# Translation initiation factor IF-1 (infA) in Mycolicibacterium smegmatis [A0QSL3]

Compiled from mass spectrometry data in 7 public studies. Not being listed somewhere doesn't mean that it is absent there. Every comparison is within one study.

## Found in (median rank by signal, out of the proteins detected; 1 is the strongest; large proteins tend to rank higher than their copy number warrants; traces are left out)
cultured cells; #420 of 2800 (7 studies, 64 to 940)

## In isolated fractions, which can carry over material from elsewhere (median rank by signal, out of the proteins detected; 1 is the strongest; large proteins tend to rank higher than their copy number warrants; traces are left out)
cultured cells, ribosomes; #110 of 3100 (1 study)

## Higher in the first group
ΔaltRP deletion vs ΔaltRP complemented with the altRP operon, zinc-limited — ribosomes purified by sucrose cushion from Mycolicibacterium smegmatis mc2155 cultured in Sauton's medium without zinc supplementation — 2.8x (n=5)